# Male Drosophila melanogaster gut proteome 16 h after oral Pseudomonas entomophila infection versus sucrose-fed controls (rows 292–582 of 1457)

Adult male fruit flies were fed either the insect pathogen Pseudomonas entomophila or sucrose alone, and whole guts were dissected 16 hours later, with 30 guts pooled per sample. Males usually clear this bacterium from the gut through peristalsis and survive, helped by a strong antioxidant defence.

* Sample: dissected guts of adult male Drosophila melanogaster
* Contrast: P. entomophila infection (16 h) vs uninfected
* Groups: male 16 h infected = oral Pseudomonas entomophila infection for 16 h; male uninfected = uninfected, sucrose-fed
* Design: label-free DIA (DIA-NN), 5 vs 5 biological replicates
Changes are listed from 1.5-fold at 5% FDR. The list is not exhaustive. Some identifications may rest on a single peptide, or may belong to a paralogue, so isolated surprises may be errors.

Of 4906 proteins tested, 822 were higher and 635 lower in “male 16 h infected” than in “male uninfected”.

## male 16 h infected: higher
gene,protein_name,fold_change,consistent_replicates,q
ND-42,"NADH dehydrogenase [ubiquinone] 1 alpha subcomplex subunit 10, mitochondrial",2.7x,5/5,5e-06
mAcon1,"Aconitate hydratase, mitochondrial",2.7x,5/5,1e-05
Mf,Mf5 protein,2.7x,5/5,0.0001
Vha55,V-type proton ATPase subunit B,2.7x,5/5,6e-06
U2af50,Splicing factor U2AF 50 kDa subunit,2.7x,5/5,0.0005
CG11334,Methylthioribose-1-phosphate isomerase,2.7x,5/5,0.0002
Arp3,Actin-related protein 3,2.6x,5/5,6e-06
Atg3,Autophagy-related 3,2.6x,5/5,0.005
Men,Malic enzyme,2.6x,5/5,0.0003
Uba1,E1 ubiquitin-activating enzyme,2.6x,5/5,2e-06
mod(mdg4),Modifier of mdg4,2.6x,5/5,0.0003
FeCh,"Ferrochelatase, mitochondrial",2.6x,5/5,1e-05
Mdh1,Malate dehydrogenase,2.6x,5/5,5e-05
Hex-A,Phosphotransferase,2.6x,5/5,0.0001
Dmel\CG32719,DUF4729 domain-containing protein,2.6x,5/5,0.002
Cndp2,"Carnosine dipeptidase 2, isoform A",2.6x,5/5,2e-05
Adk2,Adenosine kinase,2.6x,5/5,0.0001
Glt,Glutactin,2.6x,5/5,2e-05
ND-30,"NADH dehydrogenase [ubiquinone] iron-sulfur protein 3, mitochondrial",2.6x,5/5,1e-05
Acsx5,RE54693p,2.6x,5/5,3e-05
pAbp,Polyadenylate-binding protein,2.6x,5/5,0.0001
Nph,GEO09167p1,2.5x,5/5,1e-05
Dmel\CG4598,"Enoyl-CoA delta isomerase 1, mitochondrial",2.5x,5/5,5e-05
Reps,GH06923p,2.5x,5/5,0.0009
CG17726,"Protein arginine methyltransferase NDUFAF7 homolog, mitochondrial",2.5x,5/5,3e-05
Jhbp14,BcDNA.GH05536,2.5x,5/5,0.002
Ssadh,Succinate-semialdehyde dehydrogenase,2.5x,5/5,2e-05
Bap55,Brahma associated protein 55kD,2.5x,5/5,4e-05
CG10727,"Uncharacterized protein, isoform A",2.5x,5/5,0.001
eIF3i,Eukaryotic translation initiation factor 3 subunit I,2.5x,5/5,2e-05
Gmppa,Mannose-1-phosphate guanylyltransferase regulatory subunit alpha,2.5x,5/5,3e-05
CG15675,GM01014p,2.5x,5/5,0.0002
Dmel\CG42354,"Uncharacterized protein, isoform F",2.5x,5/5,0.001
Dmel\CG9331,Glyoxylate reductase/hydroxypyruvate reductase,2.5x,5/5,8e-06
waw,"Translation factor waclaw, mitochondrial",2.5x,5/5,0.004
EndoG,Endonuclease,2.4x,5/5,0.005
Pfas,Phosphoribosylformylglycinamidine synthase,2.4x,5/5,0.002
PRAS40,LOBE,2.4x,5/5,0.007
Dmel\CG31548,Ketoreductase domain-containing protein,2.4x,5/5,2e-05
Taf2,Transcription initiation factor TFIID subunit 2,2.4x,5/5,0.001
beta-PheRS,Phenylalanine--tRNA ligase beta subunit,2.4x,5/5,5e-05
Mccc2,"Probable methylcrotonoyl-CoA carboxylase beta chain, mitochondrial",2.4x,5/5,6e-05
Rpn11,26S proteasome non-ATPase regulatory subunit 14,2.4x,5/5,0.0005
pyd3,Beta-alanine synthase,2.4x,5/5,5e-05
Sptr,Sepiapterin reductase,2.4x,5/5,2e-05
alc,"Alicorn, isoform A",2.4x,5/5,0.0004
Sply,Sphingosine-1-phosphate lyase,2.4x,5/5,1e-05
HDAC6,"Histone deacetylase 6, isoform G",2.4x,5/5,1e-05
GstD7/GstD4/GstD2,Glutathione S-transferase D7,2.4x,5/5,0.0005
ECSIT,"Evolutionarily conserved signaling intermediate in Toll pathway, mitochondrial",2.4x,5/5,0.01
Dmel\CG8067,"Arginine-hydroxylase NDUFAF5, mitochondrial",2.4x,5/5,0.002
Chchd3,Coiled-coil-helix-coiled-coil-helix domain containing 3,2.4x,5/5,8e-05
Decay,AT03047p,2.4x,5/5,9e-06
ND-75,"NADH-ubiquinone oxidoreductase 75 kDa subunit, mitochondrial",2.4x,5/5,1e-06
P5cr-2,Pyrroline-5-carboxylate reductase,2.4x,5/5,7e-05
alpha-Est5,"Alpha-Esterase-5, isoform B",2.4x,5/5,3e-06
Asun,Protein asunder,2.4x,4/4,0.008
Aprt,Adenine phosphoribosyltransferase,2.4x,5/5,0.0003
ATPsynbeta,"ATP synthase subunit beta, mitochondrial",2.4x,5/5,2e-05
Atg4a,Cysteine protease,2.4x,5/5,0.01
Ak1,Adenylate kinase 1,2.3x,5/5,0.0004
Vha68-1/Vha68-2,V-type proton ATPase catalytic subunit A isoform 1,2.3x,5/5,5e-05
CSN4,COP9 signalosome complex subunit 4,2.3x,5/5,9e-05
P5CDh1,Multifunctional fusion protein,2.3x,5/5,0.0001
Pdha,Pyruvate dehydrogenase E1 component subunit alpha,2.3x,5/5,0.0002
Idh3b,Isocitric dehydrogenase subunit beta,2.3x,5/5,5e-06
Dmel\CG14544,tRNA (adenine(58)-N(1))-methyltransferase catalytic subunit TRMT61A,2.3x,5/5,0.008
Had1,"Beta hydroxy acid dehydrogenase 1, isoform A",2.3x,5/5,4e-05
Dmel\CG1674,"Uncharacterized protein, isoform L",2.3x,5/5,9e-05
alpha-Spec,Spectrin alpha chain,2.3x,5/5,4e-05
Dmel\CG7889,FI07229p,2.3x,5/5,0.005
Mcm5,DNA replication licensing factor Mcm5,2.3x,3/3,0.009
Cog7,Conserved oligomeric Golgi complex subunit 7,2.3x,5/5,0.01
Nup50,Nuclear pore complex protein Nup50,2.3x,5/5,7e-05
rngo,AT13091p,2.3x,5/5,3e-05
Adh,Alcohol dehydrogenase,2.3x,5/5,0.001
Ald1,Fructose-bisphosphate aldolase,2.3x,5/5,2e-05
Prp19,Pre-mRNA-processing factor 19,2.3x,5/5,0.001
CG5340,LD12611p,2.3x,5/5,0.0004
LKRSDH,"Lysine ketoglutarate reductase/saccharopine dehydrogenase, isoform A",2.3x,5/5,0.0007
Dmel\CG12171,RE01652p,2.3x,5/5,2e-05
Dmel\CG12177,RE18811p,2.3x,5/5,0.002
Edc3,Enhancer of mRNA-decapping protein 3,2.3x,5/5,0.0001
Ufm1,Ubiquitin-fold modifier 1,2.3x,5/5,0.002
Idh3a,"Probable isocitrate dehydrogenase [NAD] subunit alpha, mitochondrial",2.3x,5/5,3e-05
GstD2,Glutathione S-transferase D2,2.3x,5/5,0.0001
Dmel\CG31373,Peptide deformylase,2.3x,5/5,0.007
Hsc70Cb,"Hsc70Cb, isoform G",2.3x,5/5,2e-05
Dmel\CG13658,CHK domain-containing protein,2.2x,5/5,0.0002
Hsc70-5,Heat shock 70 kDa protein cognate 5,2.2x,5/5,2e-05
Dmel\CG9536,LD47671p,2.2x,5/5,0.003
Mtpbeta,acetyl-CoA C-acyltransferase,2.2x,5/5,4e-06
mRpL28,Large ribosomal subunit protein bL28m,2.2x,5/5,0.004
Ufd1,Ubiquitin fusion degradation protein 1 homolog,2.2x,5/5,0.0003
Vps36,Vacuolar protein-sorting-associated protein 36,2.2x,5/5,0.009
T3dh,"Probable hydroxyacid-oxoacid transhydrogenase, mitochondrial",2.2x,5/5,0.001
Got2,Aspartate aminotransferase,2.2x,5/5,1e-05

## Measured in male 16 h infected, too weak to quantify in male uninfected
symbol,protein,matched_species,replicates_detected
accA,Acetyl-coenzyme A carboxylase carboxyl transferase subunit alpha,Pseudomonas entomophila,4/5
pgi,Glucose-6-phosphate isomerase,Pseudomonas entomophila,5/5
obg,GTPase Obg,Pseudomonas entomophila,4/5
opgH,Glucans biosynthesis glucosyltransferase H,Pseudomonas entomophila,4/5
hisS,Histidine--tRNA ligase,Pseudomonas entomophila,5/5
argS,Arginine--tRNA ligase,Pseudomonas entomophila,5/5
trpA,Tryptophan synthase alpha chain,Pseudomonas entomophila,5/5
pyrD,Dihydroorotate dehydrogenase (quinone),Pseudomonas entomophila,4/5
atpF,ATP synthase subunit b,Pseudomonas entomophila,5/5
PCNA,Proliferating cell nuclear antigen,Drosophila melanogaster,5/5
opgG,Glucans biosynthesis protein G,Pseudomonas entomophila,5/5
pyrC,Dihydroorotase,Pseudomonas entomophila,4/5
recA,Protein RecA,Pseudomonas entomophila,5/5
fbp,"Fructose-1,6-bisphosphatase class 1",Pseudomonas entomophila,5/5
AlaRS-m,"Alanine--tRNA ligase, mitochondrial",Drosophila melanogaster,4/5
Atg13,Autophagy-related protein 13 homolog,Drosophila melanogaster,5/5
lpxC,UDP-3-O-acyl-N-acetylglucosamine deacetylase,Pseudomonas entomophila,5/5
yidC,Membrane protein insertase YidC,Pseudomonas entomophila,4/5
psd,Phosphatidylserine decarboxylase proenzyme,Pseudomonas entomophila,4/5
hisZ,ATP phosphoribosyltransferase regulatory subunit,Pseudomonas entomophila,5/5
accD,Acetyl-coenzyme A carboxylase carboxyl transferase subunit beta,Pseudomonas entomophila,5/5
ppc,Phosphoenolpyruvate carboxylase,Pseudomonas entomophila,5/5
nadE,NH(3)-dependent NAD(+) synthetase,Pseudomonas entomophila,5/5
murG,UDP-N-acetylglucosamine--N-acetylmuramyl-(pentapeptide) pyrophosphoryl-undecaprenol N-acetylglucosamine transferase,Pseudomonas entomophila,5/5
leuA,2-isopropylmalate synthase,Pseudomonas entomophila,5/5
mnmG,tRNA uridine 5-carboxymethylaminomethyl modification enzyme MnmG,Pseudomonas entomophila,5/5
purT,Formate-dependent phosphoribosylglycinamide formyltransferase,Pseudomonas entomophila,4/5
metG,Methionine--tRNA ligase,Pseudomonas entomophila,5/5
proA,Gamma-glutamyl phosphate reductase,Pseudomonas entomophila,4/5
rpmH,Large ribosomal subunit protein bL34,Pseudomonas entomophila,5/5
gpmI,"2,3-bisphosphoglycerate-independent phosphoglycerate mutase",Pseudomonas entomophila,4/5
secB,Protein-export protein SecB,Pseudomonas entomophila,4/5
minE,Cell division topological specificity factor,Pseudomonas entomophila,4/5
glmU,Bifunctional protein GlmU,Pseudomonas entomophila,5/5
aceK,Isocitrate dehydrogenase kinase/phosphatase,Pseudomonas entomophila,4/5
cbpA,Curved DNA-binding protein,Pseudomonas entomophila,5/5
rpmC,Large ribosomal subunit protein uL29,Pseudomonas entomophila,4/5
orn,Oligoribonuclease,Pseudomonas entomophila,4/5
pdxJ,Pyridoxine 5'-phosphate synthase,Pseudomonas entomophila,5/5
PSEEN1744,Putative 4-hydroxy-4-methyl-2-oxoglutarate aldolase,Pseudomonas entomophila,5/5
Pepck1,Phosphoenolpyruvate carboxykinase [GTP],Drosophila melanogaster,4/5
PSEEN1090,Nucleotide-binding protein PSEEN1090,Pseudomonas entomophila,4/5
argC,N-acetyl-gamma-glutamyl-phosphate reductase,Pseudomonas entomophila,4/5
Pen,Importin subunit alpha,Drosophila melanogaster,5/5
serS,Serine--tRNA ligase,Pseudomonas entomophila,5/5
argH,Argininosuccinate lyase,Pseudomonas entomophila,5/5
hisC,Histidinol-phosphate aminotransferase,Pseudomonas entomophila,5/5
pheS,Phenylalanine--tRNA ligase alpha subunit,Pseudomonas entomophila,5/5
Dmel\CG10903,18S rRNA (guanine-N(7))-methyltransferase,Drosophila melanogaster,5/5
ispG,4-hydroxy-3-methylbut-2-en-1-yl diphosphate synthase (flavodoxin),Pseudomonas entomophila,4/5
msrA,Peptide methionine sulfoxide reductase MsrA,Pseudomonas entomophila,4/5
smpB,SsrA-binding protein,Pseudomonas entomophila,5/5
argB,Acetylglutamate kinase,Pseudomonas entomophila,4/5
alaS,Alanine--tRNA ligase,Pseudomonas entomophila,5/5
Dmel\CG1143,"Uncharacterized protein, isoform A",Drosophila melanogaster,4/5
serC,Phosphoserine aminotransferase,Pseudomonas entomophila,4/5
AsnS,Asparagine synthetase [glutamine-hydrolyzing],Drosophila melanogaster,5/5
mscL,Large-conductance mechanosensitive channel,Pseudomonas entomophila,4/5
hfq,RNA-binding protein Hfq,Pseudomonas entomophila,5/5
purM,Phosphoribosylformylglycinamidine cyclo-ligase,Pseudomonas entomophila,5/5
Vps53,Vacuolar protein sorting-associated protein 53 homolog,Drosophila melanogaster,5/5
FAM21,WASH complex subunit 2,Drosophila melanogaster,5/5
IntS6,Integrator complex subunit 6,Drosophila melanogaster,4/5
kdsA,2-dehydro-3-deoxyphosphooctonate aldolase,Pseudomonas entomophila,5/5
Cyp305a1,Probable cytochrome P450 305a1,Drosophila melanogaster,4/5
hemL,"Glutamate-1-semialdehyde 2,1-aminomutase",Pseudomonas entomophila,5/5
Snr1,GH08712p,Drosophila melanogaster,5/5
ligA,DNA ligase,Pseudomonas entomophila,5/5
nusB,Transcription antitermination protein NusB,Pseudomonas entomophila,4/5
Dmel\CG10286,GH12023p,Drosophila melanogaster,5/5
queF,NADPH-dependent 7-cyano-7-deazaguanine reductase,Pseudomonas entomophila,4/5
tmk,Thymidylate kinase,Pseudomonas entomophila,4/5
thiC,Phosphomethylpyrimidine synthase,Pseudomonas entomophila,4/5
fabZ,3-hydroxyacyl-[acyl-carrier-protein] dehydratase FabZ,Pseudomonas entomophila,5/5
iscS,Cysteine desulfurase IscS,Pseudomonas entomophila,5/5
glyQ,Glycine--tRNA ligase alpha subunit,Pseudomonas entomophila,5/5
upp,Uracil phosphoribosyltransferase,Pseudomonas entomophila,4/5
nAChRalpha6,"Nicotinic acetylcholine receptor alpha6, isoform E",Drosophila melanogaster,4/5
cysD,Sulfate adenylyltransferase subunit 2,Pseudomonas entomophila,4/5
thiG,Thiazole synthase,Pseudomonas entomophila,4/5
Wdr82,WD repeat-containing protein 82,Drosophila melanogaster,5/5
trpC,Indole-3-glycerol phosphate synthase,Pseudomonas entomophila,5/5
hldE,Bifunctional protein HldE,Pseudomonas entomophila,5/5
Dmel\CG1575,LD45266p,Drosophila melanogaster,5/5
astB,N-succinylarginine dihydrolase,Pseudomonas entomophila,4/5
pdxH,Pyridoxine/pyridoxamine 5'-phosphate oxidase,Pseudomonas entomophila,4/5
mbt,Serine/threonine-protein kinase PAK mbt,Drosophila melanogaster,5/5
Naam,nicotinamidase,Drosophila melanogaster,4/5
Dmel\CG17883,RE60063p,Drosophila melanogaster,4/5
l(2)37Cb,RNA helicase,Drosophila melanogaster,4/5
xpt,Xanthine phosphoribosyltransferase,Pseudomonas entomophila,5/5
ubiG,Ubiquinone biosynthesis O-methyltransferase,Pseudomonas entomophila,4/5
kdsB,3-deoxy-manno-octulosonate cytidylyltransferase,Pseudomonas entomophila,4/5
Blos1,Biogenesis of lysosome-related organelles complex 1 subunit 1,Drosophila melanogaster,5/5
aroB,3-dehydroquinate synthase,Pseudomonas entomophila,4/5
alr,Alanine racemase,Pseudomonas entomophila,4/5
dapF,Diaminopimelate epimerase,Pseudomonas entomophila,4/5

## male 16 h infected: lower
gene_name,description,fold_change,consistent_replicates,q
CG5839,Aminopeptidase,3.9x,5/5,8e-06
Mal-A7,Alpha-glucosidase,3.9x,5/5,0.0002
CG32750,Vanin-like protein 3,3.9x,2/2,0.002
CG30049-PA,Peptidase_M28 domain-containing protein,3.9x,2/2,0.0001
lectin-46Ca,Lectin-46Ca,3.9x,4/4,0.03
Mal-A6,Alpha-glucosidase,3.9x,5/5,0.0001
BcDNA:RE57454,GEO12560p1,3.9x,5/5,1e-06
Dmel\CG15533,Sphingomyelin phosphodiesterase,3.8x,5/5,4e-06
LManIII,Alpha-mannosidase,3.8x,5/5,1e-05
Sfp51E,Seminal fluid protein 51E,3.8x,4/4,0.02
Dmel\CG34176,Uncharacterized protein,3.8x,5/5,0.0007
LManVI,Alpha-mannosidase,3.8x,5/5,2e-05
Dmel\CG8774,Aminopeptidase,3.7x,5/5,0.0003
Nep1,Neprilysin-1,3.7x,5/5,3e-05
Dmel\CG3734,RE36938p,3.7x,5/5,5e-05
Ctns,Cystinosin,3.7x,3/3,0.004
Dmel\CG7231,"Uncharacterized protein, isoform E",3.7x,5/5,0.0003
Dmel\CG14820,Zinc carboxypeptidase A 1,3.7x,5/5,0.0001
Ance,Angiotensin-converting enzyme,3.7x,5/5,4e-05
Dmel\CG31267,Peptidase S1 domain-containing protein,3.7x,5/5,0.0001
iotaTry,Trypsin iota,3.7x,5/5,2e-05
BP1015,DUF753 domain-containing protein,3.7x,5/5,7e-06
Dmel\CG3984,Uncharacterized protein,3.7x,4/5,0.02
Dmel\CG43788,Uncharacterized protein,3.6x,5/5,0.008
kappaTry,KappaTry,3.6x,5/5,1e-05
CG1961,apyrase,3.6x,5/5,9e-05
pHCl-2,pH-sensitive chloride channel 2,3.6x,2/2,0.002
Tsp42Eb,Tetraspanin,3.6x,5/5,0.0007
Amyrel/Amy-p/Amy-d,Alpha-amylase-related protein,3.6x,5/5,0.0007
Acp,GH10507p,3.6x,5/5,0.02
Mal-A1,Maltase A1,3.6x,5/5,0.0002
LManII,Alpha-mannosidase,3.6x,5/5,4e-05
Dmel\CG4377,GH06474p,3.6x,5/5,2e-05
Dmel\CG31198,Aminopeptidase,3.5x,5/5,9e-07
Dmel\CG43319,Seminal fluid protein,3.5x,5/5,0.04
Sfp33A3,GEO13384p1,3.5x,5/5,0.004
Spn38F,"Serpin 38F, isoform A",3.5x,5/5,0.03
vnd,Homeobox protein vnd,3.4x,5/5,1e-05
Dmel\CG14495,IP19117p,3.4x,3/3,0.007
Dmel\CG17996,COX assembly mitochondrial protein,3.4x,3/3,0.002
CG5240,Peptidase S1 domain-containing protein,3.3x,5/5,5e-05
ninaD,FI02050p,3.3x,5/5,0.0003
Dmel\CG17472,GEO08953p1,3.3x,5/5,0.006
Spn28F,Serpin 28F,3.2x,5/5,0.02
Dmel\CG17097,AB hydrolase-1 domain-containing protein,3.2x,5/5,0.02
lectin-46Cb,AT03573p,3.2x,2/2,0.04
Dmel\CG4563,RE01528p,3.2x,3/3,0.04
CG12825-RA,IP04228p,3.1x,3/3,0.008
Dmel\CG14120,DNA/RNA non-specific endonuclease domain-containing protein,3.1x,5/5,1e-05
carboxypeptidase b1,RE13502p,3.1x,5/5,0.0009
Gal,Beta-galactosidase,3.1x,5/5,1e-05
Dmel\CG12795,LD41381p,3.1x,5/5,0.0001
CT42567,Putative inorganic phosphate cotransporter,3.1x,5/5,0.001
Sap-r,BcDNA.GH08312,3x,5/5,0.0002
Mipp1,Multiple inositol polyphosphate phosphatase 1,3x,5/5,1e-05
beta-Man,"Beta-Mannosidase, isoform A",3x,5/5,2e-06
Ugt35E1,UDP-glucuronosyltransferase,3x,4/4,0.02
Dmel\CG5506,LP12049p,3x,5/5,6e-05
ome,Venom dipeptidyl peptidase 4,3x,5/5,6e-06
CG32780,Oligopeptide transporter 1,3x,5/5,2e-05
CG8775,glutamyl aminopeptidase,3x,5/5,2e-05
Dmel\CG32054,Major facilitator superfamily (MFS) profile domain-containing protein,3x,5/5,2e-05
Dmel\CG8773,Aminopeptidase,2.9x,5/5,0.0002
Dmel\CG1637,Purple acid phosphatase,2.9x,5/5,0.01
Lsp2,Larval serum protein 2,2.9x,5/5,0.03
Mdr50,ABC-type xenobiotic transporter,2.9x,5/5,0.0001
Treh,Trehalase,2.9x,5/5,1e-05
Picot,Putative inorganic phosphate cotransporter,2.9x,5/5,0.0009
Desat1,"Desaturase 1, isoform A",2.9x,5/5,0.003
NLaz,"Neural lazarillo, isoform B",2.8x,5/5,3e-05
MtnA,Metallothionein-1,2.8x,5/5,0.0002
Tango9,LP09696p,2.8x,3/3,0.008
veil,5'-nucleotidase,2.8x,5/5,2e-06
aay,Phosphoserine phosphatase,2.8x,2/2,0.04
Dmel\CG7992,LP07257p,2.8x,3/3,0.002
Dmel\CG31689,"Uncharacterized protein, isoform H",2.7x,4/4,0.0003
NAAT1,Sodium-dependent nutrient amino acid transporter 1,2.7x,5/5,0.0001
Dmel\CG3662,Integral membrane protein 2,2.7x,3/3,0.0008
CAH7,Carbonic anhydrase,2.7x,3/3,0.002
Sfp26Ac,MIP07141p,2.7x,2/2,0.02
Dmel\CG7458,FI24011p1,2.7x,5/5,0.0002
Gp150,"Gp150, isoform D",2.6x,5/5,3e-06
Gba1b,Glucosylceramidase,2.6x,5/5,0.0003
Dmel\CG9555,"Uncharacterized protein, isoform A",2.6x,5/5,9e-06
MESR3,"Misexpression suppressor of ras 3, isoform B",2.6x,5/5,0.0009
Lfg,AT21555p,2.6x,5/5,0.003
Etl1,SWI/SNF-related matrix-associated actin-dependent regulator of chromatin subfamily A containing DEAD/H box 1 homolog,2.6x,4/4,0.003
Ptp52F,Protein-tyrosine-phosphatase,2.6x,5/5,1e-05
Dmel\CG13671,GH24192p,2.6x,3/3,0.005
p8,RH17958p,2.6x,4/4,0.0005
Dmel\CG8372,LP11186p,2.6x,3/3,0.01
Dmel\CG6052,ABC transporter domain-containing protein,2.6x,5/5,0.002
Dmel\CG6484,GH21490p,2.5x,5/5,0.01
Dmel\CG4462,IP21853p,2.5x,5/5,0.0005
Dmel\CG32483,Retinoid-inducible serine carboxypeptidase,2.5x,5/5,0.0003
GNBP-like,CG12780 protein,2.5x,4/4,0.02
LManI,Alpha-mannosidase,2.5x,5/5,5e-05